== Mterf2, Transcription termination factor 2, mitochondrial in Rattus norvegicus ==

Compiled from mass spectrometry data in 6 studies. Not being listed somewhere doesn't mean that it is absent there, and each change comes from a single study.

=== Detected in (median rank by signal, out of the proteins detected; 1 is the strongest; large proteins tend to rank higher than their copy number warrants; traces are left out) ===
- heart  rank 2800 of 6400 (3 studies, 2700 to 3300)
- left ventricle  rank 3200 of 5400 (1 study)
- right ventricle  rank 3200 of 5300 (1 study)
- INS-1E cells  rank 4800 of 10000 (1 study)
- kidney tubules  rank 4000 of 5900 (1 study)

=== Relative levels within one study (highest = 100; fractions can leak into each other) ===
- left ventricle 100, right ventricle 89, left atrium 30, right atrium 26
- fractions of INS-1E cells: membranes 100, whole 42, nucleus 22

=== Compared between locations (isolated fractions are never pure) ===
- Rattus norvegicus INS-1E cells; membrane fraction vs total lysate: 1.9-fold higher (n=3)
- Rattus norvegicus INS-1E cells; nucleus vs total lysate: 2-fold lower (n=3)
- heart tissue of rats; left atrium vs left ventricle: 3.3-fold lower (n=3)
- heart tissue of rats; right atrium vs right ventricle: 3.5-fold lower (n=3)